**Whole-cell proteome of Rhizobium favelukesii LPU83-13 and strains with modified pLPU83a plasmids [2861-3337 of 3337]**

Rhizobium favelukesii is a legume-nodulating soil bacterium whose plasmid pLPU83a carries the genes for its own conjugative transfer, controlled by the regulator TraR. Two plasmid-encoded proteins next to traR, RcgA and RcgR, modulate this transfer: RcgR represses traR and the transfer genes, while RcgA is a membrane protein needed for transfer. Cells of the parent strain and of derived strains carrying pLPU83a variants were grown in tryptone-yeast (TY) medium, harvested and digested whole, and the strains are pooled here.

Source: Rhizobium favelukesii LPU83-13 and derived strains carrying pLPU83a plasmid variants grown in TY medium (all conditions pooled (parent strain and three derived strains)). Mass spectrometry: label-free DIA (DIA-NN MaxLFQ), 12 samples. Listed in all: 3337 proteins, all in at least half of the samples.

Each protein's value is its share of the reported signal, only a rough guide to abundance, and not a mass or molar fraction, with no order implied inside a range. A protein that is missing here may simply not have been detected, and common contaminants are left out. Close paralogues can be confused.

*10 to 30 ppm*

| Gene | Protein |
| --- | --- |
| aaeR1 | HTH-type transcriptional activator AaeR |
| aldA | Aldehyde dehydrogenase |
| atpI | ATP synthase protein I |
| celC | cellulase |
| cobG | Precorrin-3B synthase |
| dhaK1 | Dihydroxyacetone kinase, N-terminal domain |
| galE1 | UDP-glucose 4-epimerase |
| glnQ | ABC transporter, nucleotide binding/ATPase protein |
| goxB | Oxidoreductase |
| gpuA | Agmatinase |
| hlyX | Regulatory protein hlyX |
| lhgO | L-2-hydroxyglutarate oxidase LhgO |
| LPU83_0015 | Putative glutathione S-transferase |
| LPU83_0131 | Putative ABC transporter, permease protein |
| LPU83_0208 | Putative MarR family transcriptional regulator |
| LPU83_0482 | histidine kinase |
| LPU83_0682 | SCP domain-containing protein |
| LPU83_0764 | histidine kinase |
| LPU83_1225 | Uncharacterized protein |
| LPU83_1311 | TRASH domain-containing protein |
| LPU83_2321 | Putative xanthine dehydrogenase subunit A XDHase subunit A |
| LPU83_3216 | tRNA/rRNA methyltransferase SpoU type domain-containing protein |
| LPU83_3225 | Dienelactone hydrolase domain-containing protein |
| LPU83_3267 | Putative HTH-type transcriptional regulator yafC |
| LPU83_3355 | Putative RuBisCO transcriptional regulator |
| LPU83_3460 | Protein dinB |
| LPU83_3662 | Ribose transport system permease protein |
| LPU83_pLPU83b_0304 | Uncharacterized protein |
| LPU83_pLPU83c_0011 | Plasmid maintenance toxin (PemK-like) |
| LPU83_pLPU83c_0186 | SnoaL-like domain-containing protein |
| LPU83_pLPU83c_0250 | Short-chain dehydrogenase/reductase SDR |
| LPU83_pLPU83c_0260 | Isoprenylcysteine carboxyl methyltransferase |
| LPU83_pLPU83c_0698 | Uncharacterized protein |
| LPU83_pLPU83d_0152 | Sugar phosphate isomerase/epimerase |
| LPU83_pLPU83d_0191 | HTH DNA binding domain-containing protein |
| LPU83_pLPU83d_0265 | Phenylacetic acid-responsive transcriptional repressor |
| LPU83_pLPU83d_0412 | Antitoxin |
| LPU83_pLPU83d_0446 | NTE family protein |
| LPU83_pLPU83d_0588 | Permease component of ABC-type sugar transporter |
| LPU83_pLPU83d_0658 | Secretion protein HlyD family protein |
| LPU83_pLPU83d_0838 | VOC domain-containing protein |
| LPU83_pLPU83d_1282 | ABC-type sugar transport system, periplasmic component |
| LPU83_pLPU83d_1499 | Sugar kinase, ribokinase |
| LPU83_pLPU83d_1556 | Transcriptional regulator |
| LPU83_pLPU83d_1624 | Lectin-like protein BA14k |
| LPU83_pLPU83d_1788 | Sugar kinase, ribokinase |
| LPU83_pLPU83d_1939 | Putative secreted protein |
| mocB1 | Simple sugar transport system substrate-binding protein |
| rimI | Ribosomal-protein-alanine N-acetyltransferase |
| rlmH | Ribosomal RNA large subunit methyltransferase H |
| sigD | Putative RNA polymerase sigma-D factor |
| thuR | LacI family transcriptional regulator |

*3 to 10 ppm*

| Gene name | Description |
| --- | --- |
| afuA | ABC transporter substrate-binding protein |
| aphB | histidine kinase |
| appB | Oligopeptide transport system permease protein appB |
| attS | Putative peptidase |
| birA | biotin--[biotin carboxyl-carrier protein] ligase |
| celA | Cellulose synthase catalytic subunit |
| cheD | Probable chemoreceptor glutamine deamidase CheD |
| chrB | Protein chrB |
| CHSJ | Chalcone synthase |
| cscA | Beta-fructofuranosidase |
| cya3-2 | Uncharacterized protein |
| cyaB1 | Adenylate cyclase protein |
| cycH | Cytochrome c-type biogenesis protein cycH |
| dgdR | HTH-type transcriptional regulator dgdR 2,2-dialkylglycine decarboxylase repressor |
| dinP | DNA polymerase IV |
| dlhH | Carboxymethylenebutenolidase |
| dppD | Putative peptide ABC transporter ATP-binding protein y4tR |
| dsdC | Glycine cleavage system transcriptional activator Gcv operon activator |
| exoH | Succinoglycan biosynthesis protein exoH |
| exoQ | Exopolysaccharide production protein exoQ |
| exoY | Undecaprenyl-phosphate galactose phosphotransferase |
| exsH | Endo-1,3-1,4-beta-glycanase ExsH |
| fghA | S-formylglutathione hydrolase |
| fixC | Protein FixC |
| flgD | Basal-body rod modification protein FlgD |
| flgF | Flagellar basal-body rod protein FlgF |
| flgI | Flagellar P-ring protein |
| flhA | Flagellar biosynthesis protein FlhA |
| gbpR | HTH-type transcriptional regulator gbpR Galactose-binding protein regulator |
| gstA1 | Glutathione S-transferase |
| gstR | LysR family transcriptional regulator |
| hmrR | HTH-type transcriptional regulator HmrR |
| kdgR | HTH-type transcriptional repressor allR Negative regulator of allantoin and glyoxylate utilization operons |
| kdpD | histidine kinase |
| ligD | DNA ligase (ATP) |
| livG | Branched-chain amino acid transport system ATP-binding protein |
| lnt | Apolipoprotein N-acyltransferase |
| lpiA | Phosphatidylglycerol lysyltransferase C-terminal domain-containing protein |
| LPU83_0010 | Protein VV1_1979 |
| LPU83_0011 | Putative HTH-type transcriptional regulatory protein |
| LPU83_0038 | Putative peptidyl-tRNA hydrolase domain protein |
| LPU83_0068 | Diguanylate cyclase with GAF sensor |
| LPU83_0079 | Putative conserved protein |
| LPU83_0103 | Acetyltransferase protein |
| LPU83_0124 | Putative conserved protein |
| LPU83_0127 | Putative conserved protein |
| LPU83_0130 | Putative acetyltransferase protein |
| LPU83_0179 | Putative D-2-hydroxyacid dehydrogenase protein |
| LPU83_0294 | Putative MarR family transcriptional regulator |
| LPU83_0338 | Putative MarR family transcriptional regulato |
| LPU83_0346 | NADP oxidoreductase coenzyme F420-dependent |
| LPU83_0406 | Putative conserved protein |
| LPU83_0412 | Putative cyanate transport protein |
| LPU83_0416 | Putative glutamine amidotransferase protein |
| LPU83_0424 | Putative LysR family transcriptional regulator |
| LPU83_0506 | Transcriptional regulator |
| LPU83_0518 | Putative conserved protein |
| LPU83_0528 | Succinylglutamate desuccinylase/aspartoacylase |
| LPU83_0563 | HTH-type transcriptional regulator ytlI |
| LPU83_0753 | Putative transporter yxxF |
| LPU83_0758 | histidine kinase |
| LPU83_0759 | Transcriptional regulatory protein resD |
| LPU83_0800 | Flagellar protein |
| LPU83_0895 | Putative lactoylglutathione lyase protein |
| LPU83_0896 | Putative multidrug resistance protein mdtD |
| LPU83_0906 | DUF1127 domain-containing protein |
| LPU83_0922 | Protein erfK/srfK |
| LPU83_0927 | DUF305 domain-containing protein |
| LPU83_0932 | Uncharacterized protein |
| LPU83_0960 | Putative signaling protein CC_0091 |
| LPU83_0988 | Putative methyltransferase protein |
| LPU83_1090 | DUF721 domain-containing protein |
| LPU83_1096 | DUF1499 domain-containing protein |
| LPU83_1133 | DNA ligase (ATP) |
| LPU83_1141 | Uncharacterized protein |
| LPU83_1194 | Putative HTH-type transcriptional regulator yobV |
| LPU83_1238 | Porcine endogenous retrovirus A receptor 2 homolog PERV-A receptor 2 homolog |
| LPU83_1269 | histidine kinase |
| LPU83_1287 | Putative lipid kinase yegS-like |
| LPU83_1292 | Uncharacterized protein |
| LPU83_1296 | YCII-related domain-containing protein |
| LPU83_1328 | Soluble lytic murein transglycosylase |
| LPU83_1391 | Multidrug resistance protein A homolog |
| LPU83_1491 | Glycogen synthase |
| LPU83_1552 | Uncharacterized protein |
| LPU83_1634 | Putative conserved protein |
| LPU83_1647 | Putative conserved protein |
| LPU83_1677 | Putative conserved protein |
| LPU83_1844 | Lectin-like protein BA14k |
| LPU83_1887 | Putative conserved protein |
| LPU83_1938 | Putative conserved protein |
| LPU83_1943 | Putative conserved protein |
| LPU83_1983 | Putative conserved protein |
| LPU83_1984 | Putative conserved protein |
| LPU83_1996 | Uncharacterized protein |
| LPU83_2040 | Enoyl-CoA hydratase |
| LPU83_2044 | Putative ABC transporter permease protein |
| LPU83_2136 | Putative glyoxalase/bleomycin resistance protein/dioxygenase superfamily protein |
| LPU83_2165 | Putative pyrimidine reductase protein |
| LPU83_2177 | Putative conserved protein |
| LPU83_2219 | Transmembrane protein |
| LPU83_2229 | EamA domain-containing protein |
| LPU83_2233 | Putative conserved membrane protein |
| LPU83_2247 | Uncharacterized protein |
| LPU83_2282 | GCN5-related N-acetyltransferase |
| LPU83_2297 | Bcr/CflA family efflux transporter |
| LPU83_2303 | Serine hydroxymethyltransferase Serine methylase |
| LPU83_2312 | Cytochrome c oxidase subunit I |
| LPU83_2371 | ABC transporter related |
| LPU83_2399 | Putative membrane protein insertion efficiency factor |
| LPU83_2409 | Peroxiredoxin |
| LPU83_2439 | Putative HTH-type transcriptional regulator yieP |
| LPU83_2610 | tRNA uridine 5-carboxymethylaminomethyl modification enzyme mnmG Glucose-inhibited division protein A |
| LPU83_2657 | Putative MFS-type transporter ydeR |
| LPU83_2663 | Lipoprotein |
| LPU83_2668 | NAD-dependent epimerase/dehydratase |
| LPU83_2702 | DUF488 family protein |
| LPU83_2717 | Glutathione-dependent formaldehyde-activating, GFA |
| LPU83_2730 | Inner membrane metabolite transport protein yhjE |
| LPU83_2828 | HTH-type transcriptional regulator |
| LPU83_2849 | Immunoglobulin A1 protease IGA1 protease |
| LPU83_2886 | YdhG-like domain-containing protein |
| LPU83_2940 | Endonuclease/exonuclease/phosphatase |
| LPU83_2941 | Lipid A export ATP-binding/permease protein msbA |
| LPU83_2959 | Solute carrier family 22 member 6 Organic anion transporter 1 |
| LPU83_3006 | Putative nitrate reductase protein |
| LPU83_3040 | Calcineurin-like phosphoesterase domain-containing protein |
| LPU83_3109 | Secreted protein |
| LPU83_3111 | Secreted protein |
| LPU83_3137 | HTH-type transcriptional regulator betI |
| LPU83_3138 | Hemoglobin-like protein yjbI Truncated BHb |
| LPU83_3169 | Bicarbonate transport system permease protein cmpB |
| LPU83_3183 | DUF2147 domain-containing protein |
| LPU83_3226 | Putative ring-cleaving dioxygenase mhqO |
| LPU83_3268 | Uncharacterized protein |
| LPU83_3272 | HTH-type transcriptional regulator iscR |
| LPU83_3278 | Transcriptional regulatory protein yycF |
| LPU83_3291 | Secreted protein |
| LPU83_3395 | Putative peroxiredoxin |
| LPU83_3396 | Putative HTH-type transcriptional regulator ydcQ |
| LPU83_3416 | Cd2+/Zn2+-exporting ATPase |
| LPU83_3423 | Putative adhesin A1I_01215 |
| LPU83_3472 | Cell volume regulation protein A homolog |
| LPU83_3536 | Probable branched-chain-amino-acid aminotransferase |
| LPU83_3539 | DUF4440 domain-containing protein |
| LPU83_3584 | UPF0089 protein |
| LPU83_3610 | D-amino acid dehydrogenase small subunit |
| LPU83_3647 | CHAD domain-containing protein |
| LPU83_3651 | FMN-dependent NADH-azoreductase 2 |
| LPU83_3653 | Acetyl xylan esterase domain-containing protein |
| LPU83_3673 | Right origin-binding protein |
| LPU83_3737 | Efflux pump membrane transporter |
| LPU83_3797 | Putative transmembrane transport protein |
| LPU83_3831 | Putative conserved protein |
| LPU83_3867 | 3-methyl-2-oxobutanoate hydroxymethyltransferase |
| LPU83_3914 | Putative conserved protein |
| LPU83_3928 | Putative methyltransferase protein |
| LPU83_3993 | Putative amino acid ABC transporter, permease protein |
| LPU83_3996 | Putative phosphohistidine phosphatase |
| LPU83_4044 | Putative transcriptional regulator protein, LysR family |
| LPU83_4094 | Putative transcriptional regulator protein |
| LPU83_4145 | Putative conserved protein |
| LPU83_pLPU83a_0065 | Uncharacterized protein |
| LPU83_pLPU83b_0038 | Uncharacterized protein |
| LPU83_pLPU83b_0056 | ROK family protein |
| LPU83_pLPU83b_0090 | Peptidase S58 DmpA |
| LPU83_pLPU83b_0176 | Putative aminotransferase C1771,03c |
| LPU83_pLPU83b_0183 | ATP-grasp domain-containing protein |
| LPU83_pLPU83b_0402 | AsnC family transcriptional regulator |
| LPU83_pLPU83b_0425 | ABC transporter protein |
| LPU83_pLPU83b_0435 | Transcriptional regulator (Activator) protein, AsnC/GntR family |
| LPU83_pLPU83b_0482 | Glutathione-dependent peroxiredoxin |
| LPU83_pLPU83b_0522 | Putative outer-membrane protein y4mB |
| LPU83_pLPU83b_0576 | Glyoxalase family protein |
| LPU83_pLPU83c_0043 | Maltose/maltodextrin transport system ATP-binding protein |
| LPU83_pLPU83c_0094 | Diguanylate cyclase/phosphodiesterase |
| LPU83_pLPU83c_0107 | sn-glycerol-3-phosphate import ATP-binding protein ugpC |
| LPU83_pLPU83c_0141 | Ribose operon repressor |
| LPU83_pLPU83c_0194 | Simple sugar transport system ATP-binding protein |
| LPU83_pLPU83c_0218 | SnoaL-like polyketide cyclase |
| LPU83_pLPU83c_0285 | Uncharacterized protein |
| LPU83_pLPU83c_0339 | histidine kinase |
| LPU83_pLPU83c_0354 | RES domain-containing protein |
| LPU83_pLPU83c_0410 | HTH-type transcriptional regulator regA |
| LPU83_pLPU83c_0435 | Bifunctional deaminase-reductase domain protein |
| LPU83_pLPU83c_0459 | Chromosome initiation inhibitor OriC replication inhibitor |
| LPU83_pLPU83c_0550 | DUF1236 domain-containing protein |
| LPU83_pLPU83c_0556 | Uncharacterized protein |
| LPU83_pLPU83c_0624 | Glycoside hydrolase 15-related |
| LPU83_pLPU83c_0713 | Glycolate oxidase subunit glcD |
| LPU83_pLPU83c_0716 | GntR family transcriptional regulator |
| LPU83_pLPU83c_0745 | Putative HTH-type transcriptional regulator PYRAB04820 |
| LPU83_pLPU83c_0775 | Isopenicillin-N N-acyltransferase |
| LPU83_pLPU83c_0784 | Integrase catalytic domain-containing protein |
| LPU83_pLPU83d_0009 | Rrf2 family protein, putative transcriptional regulator |
| LPU83_pLPU83d_0050 | Transcriptional regulator |
| LPU83_pLPU83d_0058 | Putative dinucleotide-binding enzyme |
| LPU83_pLPU83d_0097 | Phospholipase D |
| LPU83_pLPU83d_0100 | HipA-like protein |
| LPU83_pLPU83d_0101 | HTH cro/C1-type domain-containing protein |
| LPU83_pLPU83d_0202 | peptidoglycan glycosyltransferase |
| LPU83_pLPU83d_0207 | Transcriptional regulator |
| LPU83_pLPU83d_0255 | ScyD/ScyE family protein |
| LPU83_pLPU83d_0268 | Uncharacterized protein |
| LPU83_pLPU83d_0273 | Transcriptional regulator |
| LPU83_pLPU83d_0298 | C4-dicarboxylate transport sensor protein |
| LPU83_pLPU83d_0307 | Putative two-component response regulator protein |
| LPU83_pLPU83d_0309 | histidine kinase |
| LPU83_pLPU83d_0340 | CopG family transcriptional regulator |
| LPU83_pLPU83d_0360 | Endoglucanase |
| LPU83_pLPU83d_0384 | Putative nucleoside kinase, CMP and AMP kinase |
| LPU83_pLPU83d_0386 | AraC family transcriptional regulator |
| LPU83_pLPU83d_0512 | Putative LysR family transcriptional regulator |
| LPU83_pLPU83d_0515 | ThiJ/PfpI domain-containing protein |
| LPU83_pLPU83d_0565 | GntR family transcriptional regulator with aminotransferase domain |
| LPU83_pLPU83d_0576 | ABC transporter substrate-binding protein |
| LPU83_pLPU83d_0593 | Hydrolase |
| LPU83_pLPU83d_0613 | Plasmid stabilization protein |
| LPU83_pLPU83d_0688 | Secreted protein |
| LPU83_pLPU83d_0727 | Adenosylmethionine-8-amino-7-oxononanoateaminotransferase |
| LPU83_pLPU83d_0729 | (S)-2-haloacid dehalogenase |
| LPU83_pLPU83d_0741 | GCN5-like N-acetyltransferase |
| LPU83_pLPU83d_0748 | PemK-like protein |
| LPU83_pLPU83d_0771 | GntR family transcriptional regulator |
| LPU83_pLPU83d_0777 | Transcriptional regulator/sugar kinase |
| LPU83_pLPU83d_0782 | Beta-galactosidase |
| LPU83_pLPU83d_0801 | RND family efflux transporter, MFP subunit |
| LPU83_pLPU83d_0830 | Putative membrane protein |
| LPU83_pLPU83d_0905 | Transcriptional regulator |
| LPU83_pLPU83d_0937 | Acetoacetate decarboxylase |
| LPU83_pLPU83d_1024 | HipA domain-containing protein |
| LPU83_pLPU83d_1041 | Membrane-anchored protein |
| LPU83_pLPU83d_1050 | Uncharacterized protein |
| LPU83_pLPU83d_1103 | TPR repeat-containing protein |
| LPU83_pLPU83d_1142 | Putative nucleoside-diphosphate sugar epimerase |
| LPU83_pLPU83d_1187 | Metallo-beta-lactamase domain-containing protein |
| LPU83_pLPU83d_1191 | Putative AraC family transcriptional regulator |
| LPU83_pLPU83d_1273 | DJ-1/PfpI family protein |
| LPU83_pLPU83d_1289 | Transcriptional regulator |
| LPU83_pLPU83d_1310 | LysR family transcriptional regulator |
| LPU83_pLPU83d_1316 | MocR-type GntR family transcriptional regulator |
| LPU83_pLPU83d_1332 | Shikimate 5-dehydrogenase |
| LPU83_pLPU83d_1339 | 3-dehydroshikimate dehydratase |
| LPU83_pLPU83d_1373 | Uncharacterized protein |
| LPU83_pLPU83d_1382 | Impact N-terminal domain-containing protein |
| LPU83_pLPU83d_1403 | Transcriptional regulator |
| LPU83_pLPU83d_1404 | Aerobic-type carbon monoxide dehydrogenase, small subunit CoxS/CutS-like protein |
| LPU83_pLPU83d_1426 | Putative ErfK/YbiS/YhnG family protein |
| LPU83_pLPU83d_1436 | Exopolysaccharide biosynthesis protein, WecB/TagA/CpsF family |
| LPU83_pLPU83d_1437 | Uncharacterized protein |
| LPU83_pLPU83d_1440 | Polysaccharide chain length determinant N-terminal domain-containing protein |
| LPU83_pLPU83d_1442 | Membrane protein involved in the export of O-antigen and teichoic acid |
| LPU83_pLPU83d_1459 | Lipid A core-O-antigen ligase-like enyme |
| LPU83_pLPU83d_1512 | Translation initiation inhibitor protein |
| LPU83_pLPU83d_1554 | RNA polymerase sigma factor, sigma-70 family |
| LPU83_pLPU83d_1555 | Uncharacterized protein |
| LPU83_pLPU83d_1626 | Regulatory protein TetR |
| LPU83_pLPU83d_1628 | Putative epimerase/dehydratase |
| LPU83_pLPU83d_1668 | Xaa-Pro dipeptidyl-peptidase-like domain-containing protein |
| LPU83_pLPU83d_1676 | Four-carbon acid sugar kinase family protein |
| LPU83_pLPU83d_1680 | Putative short-chain dehydrogenase/reductase |
| LPU83_pLPU83d_1682 | Cupin 2 conserved barrel domain-containing protein |
| LPU83_pLPU83d_1703 | MmgE/PrpD family protein |
| LPU83_pLPU83d_1713 | Bacterial bifunctional deaminase-reductase C-terminal domain-containing protein |
| LPU83_pLPU83d_1716 | Cupin 2 conserved barrel domain protein |
| LPU83_pLPU83d_1743 | Uncharacterized protein |
| LPU83_pLPU83d_1748 | Phage integrase family site-specific recombinase |
| LPU83_pLPU83d_1759 | SHOCT domain-containing protein |
| LPU83_pLPU83d_1797 | Transcriptional regulator/sugar kinase |
| LPU83_pLPU83d_1804 | FAD/FMN-dependent dehydrogenase |
| LPU83_pLPU83d_1838 | ABC-type sugar transport system, permease component |
| LPU83_pLPU83d_1845 | ABC-type dipeptide/oligopeptide/nickel transport system, permease component |
| LPU83_pLPU83d_1846 | ABC-type dipeptide/oligopeptide/nickel transport system, permease component |
| LPU83_pLPU83d_1860 | DUF2961 domain-containing protein |
| LPU83_pLPU83d_1864 | Histidine utilization repressor |
| LPU83_pLPU83d_1888 | Lactoylglutathione lyase-like lyase |
| LPU83_pLPU83d_1930 | ABC-type sugar transport system, permease component |
| LPU83_pLPU83d_1933 | Transcriptional regulator/sugar kinase |
| lyc | Glycoside hydrolase protein |
| lysM | Cell-wall lytic enzyme |
| lysR | Transcriptional regulator, LysR family |
| mctR | Oxygen regulatory protein nreC Nitrogen regulation protein C |
| mctS | Integral membrane sensor signal transduction histidine kinase |
| mhpA | Monooxygenase, FAD-binding |
| mnmG | tRNA uridine 5-carboxymethylaminomethyl modification enzyme MnmG |
| mrcB | Lectin-like protein BA14k |
| mtgA | Biosynthetic peptidoglycan transglycosylase |
| nadD | Probable nicotinate-nucleotide adenylyltransferase |
| nifH1 | Nitrogenase iron protein |
| nifR | tRNA-dihydrouridine synthase |
| nocR | Regulatory protein NocR |
| nodE | Nodulation protein E |
| nodW1 | Nodulation protein W |
| nodW5 | Nodulation protein W |
| nthA | nitrile hydratase |
| nuoN | NADH-quinone oxidoreductase subunit N |
| olsA | Phospholipid/glycerol acyltransferase |
| oxyR | Hydrogen peroxide-inducible genes activator Morphology and auto-aggregation control protein |
| paaC | 1,2-phenylacetyl-CoA epoxidase, subunit C |
| parA1 | Protein parA |
| pcaG | Protocatechuate 3,4-dioxygenase alpha chain |
| pcaH | Protocatechuate 3,4-dioxygenase beta chain |
| pcaR | Pca regulon regulatory protein |
| pecT | HTH-type transcriptional regulator pecT Pectinase gene transcriptional regulator |
| pilQ | Pilus subunit transmembrane protein |
| pobA | p-hydroxybenzoate hydroxylase |
| poxB | Pyruvate dehydrogenase [ubiquinone] |
| prp1 | Serine/threonine protein phosphatase 1 |
| ptsI | Phosphotransferase system, enzyme I, PtsI |
| rarD | Protein rarD |
| rbsA1 | Ribose import ATP-binding protein RbsA 1 |
| rbsA7 | Ribose transport system ATP-binding protein |
| rbsR3 | LacI family transcriptional regulator |
| rcdB | RND efflux pump membrane fusion protein barrel-sandwich domain-containing protein |
| rimJ | Ribosomal-protein-alanine N-acetyltransferase protein |
| rluB1 | Pseudouridine synthase |
| rnhB | Ribonuclease HII |
| rpoH3 | RNA polymerase sigma factor |
| scpA | Segregation and condensation protein A |
| solA | Sarcosine oxidase |
| speF | Ornithine decarboxylase |
| spsC | Putative HTH-type transcriptional regulator y4mF |
| spsE | Uncharacterized protein |
| str | Aminoglycoside/hydroxyurea antibiotic resistance kinase |
| tam | Trans-aconitate 2-methyltransferase |
| tetR1 | Putative HTH-type transcriptional regulator Mb1581 |
| tex | Protein yhgF |
| tfdB | Monooxygenase FAD-binding |
| trbF | Conjugal transfer protein trbF |
| trhO | tRNA uridine(34) hydroxylase |
| ttcA | tRNA-cytidine(32) 2-sulfurtransferase |
| ugpC | ABC transporter related |
| xerD1 | Tyrosine recombinase xerD |
| xylR1 | Xylose repressor |

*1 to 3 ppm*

| Gene | Description |
| --- | --- |
| ameR | HTH-type transcriptional regulator betI |
| amtB | Ammonium transporter |
| cdsAb | Phosphatidate cytidylyltransferase |
| corA | Magnesium transport protein corA |
| cscR | LacI family transcriptional regulator |
| cysT | Sulfate transport system permease protein CysT |
| exoR | Sel1 domain protein repeat-containing protein |
| ftsQ | Cell division protein FtsQ |
| glpK | Glycerol kinase |
| hlyD3 | UPF0194 membrane protein |
| kamA | Lysine 2,3-aminomutase |
| LPU83_0112 | Putative ABC transporter, permease protein |
| LPU83_0116 | Putative glyoxalase protein |
| LPU83_0126 | Putative conserved protein |
| LPU83_0691 | Calcineurin-like phosphoesterase domain-containing protein |
| LPU83_0885 | Transmembrane anti-sigma factor |
| LPU83_0950 | Glutathione-regulated potassium-efflux system protein kefB K(+)/H(+) antiporter |
| LPU83_1079 | Putative beta-lactamase domain protein |
| LPU83_1150 | Leukotoxin translocation ATP-binding protein lktB |
| LPU83_1214 | FAD dependent oxidoreductase |
| LPU83_1293 | RNA polymerase subunit sigma-24 |
| LPU83_1645 | Putative conserved protein |
| LPU83_2028 | Putative conserved protein |
| LPU83_2653 | Putative HTH-type transcriptional regulator ybaO |
| LPU83_2658 | Putative HTH-type transcriptional regulator ydeP |
| LPU83_2695 | HTH-type transcriptional activator rhaS L-rhamnose operon regulatory protein rhaS |
| LPU83_2808 | Golgi apparatus protein 1 Golgi sialoglycoprotein MG-160 |
| LPU83_2921 | Peroxiredoxin-1 |
| LPU83_2927 | Arginine-binding extracellular protein artP |
| LPU83_3033 | Transcriptional regulator, LysR family |
| LPU83_3240 | Putative RuBisCO transcriptional regulator |
| LPU83_3504 | Putative esterase/lipase HI0193 |
| LPU83_3518 | N-formylglutamate amidohydrolase |
| LPU83_3562 | Putative HTH-type transcriptional regulator lrhA |
| LPU83_3630 | Creatininase |
| LPU83_3701 | Amidohydrolase-related domain-containing protein |
| LPU83_4060 | Putative heat shock protein |
| LPU83_pLPU83b_0306 | NERD domain-containing protein |
| LPU83_pLPU83c_0264 | DNA polymerase III subunit epsilon |
| LPU83_pLPU83c_0286 | Secreted protein |
| LPU83_pLPU83c_0301 | NapD-like protein |
| LPU83_pLPU83c_0378 | Histidine kinase |
| LPU83_pLPU83c_0523 | DUF5060 domain-containing protein |
| LPU83_pLPU83c_0715 | Endoribonuclease L-PSP |
| LPU83_pLPU83c_0733 | (R,R)-butanediol dehydrogenase / diacetyl reductase |
| LPU83_pLPU83d_0034 | Transcriptional regulator/sugar kinase |
| LPU83_pLPU83d_0072 | Transcriptional regulator |
| LPU83_pLPU83d_0178 | Sterol desaturase |
| LPU83_pLPU83d_0260 | Phenylacetate-CoA oxygenase, PaaJ subunit |
| LPU83_pLPU83d_0285 | DNA-binding domain-containing protein, AraC-type |
| LPU83_pLPU83d_0292 | Glutathione S-transferase |
| LPU83_pLPU83d_0571 | Urea amidolyase |
| LPU83_pLPU83d_0728 | GNAT family acetyltransferase |
| LPU83_pLPU83d_0730 | Oxidoreductase |
| LPU83_pLPU83d_0759 | Glycogen debranching enzyme |
| LPU83_pLPU83d_0870 | Transcriptional regulator with HTH domain and aminotransferase domain-containing protein |
| LPU83_pLPU83d_0900 | histidine kinase |
| LPU83_pLPU83d_1006 | DUF3008 domain-containing protein |
| LPU83_pLPU83d_1144 | Uncharacterized protein |
| LPU83_pLPU83d_1174 | HTH marR-type domain-containing protein |
| LPU83_pLPU83d_1257 | Prostaglandin F synthase 1 |
| LPU83_pLPU83d_1454 | Family 3 adenylate cyclase |
| LPU83_pLPU83d_1579 | Uncharacterized protein |
| LPU83_pLPU83d_1751 | Transcriptional regulator |
| LPU83_pLPU83d_1753 | Type II toxin-antitoxin system ParD family antitoxin |
| LPU83_pLPU83d_1763 | Solute-binding component of ABC transporter |
| LPU83_pLPU83d_1849 | Transcriptional regulator containing an amidase domain and an AraC-type DNA-binding HTH domain |
| LPU83_pLPU83d_1924 | YcaO domain-containing protein |
| matC | Transmembrane dicarboxylate carrier protein |
| mcpE | Putative chemoreceptor mcpE |
| nodW9 | Nodulation protein W |
| norM | Probable multidrug resistance protein NorM |
| REE1 | Regulation of enolase protein 1 |
| tctE | Sensor protein QseC |
| traA | Putative conjugal transfer protein TraA |

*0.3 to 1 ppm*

| Gene | Protein name |
| --- | --- |
| acrD | Multidrug resistance protein mdtC Multidrug transporter mdtC |
| def3 | Peptide deformylase |
| LPU83_0125 | AsnC family transcriptional regulator |
| LPU83_0702 | Secreted Zn-dependent protease |
| LPU83_2025 | Putative conserved protein |
| LPU83_3437 | L-seryl-tRNA(Sec) selenium transferase |
| LPU83_3664 | LacI family transcriptional regulator, repressor for deo operon, udp, cdd, tsx, nupC, and nupG |
| LPU83_3927 | Secreted protein |
| LPU83_pLPU83b_0529 | Flavin reductase domain-containing FMN-binding protein |
| LPU83_pLPU83c_0702 | Serine/threonine protein kinase and signal transduction histidine kinase (STHK) with GAF and PAS/PAC sensor |
| LPU83_pLPU83d_0435 | HSP20 family molecular chaperone |
| LPU83_pLPU83d_1581 | Putative transcriptional regulator |
| LPU83_pLPU83d_1744 | Uncharacterized protein |
| LPU83_pLPU83d_1811 | ABC-type xylose transport system, permease component |
| LPU83_pLPU83d_1904 | Transcriptional regulator |
| queG | Epoxyqueuosine reductase |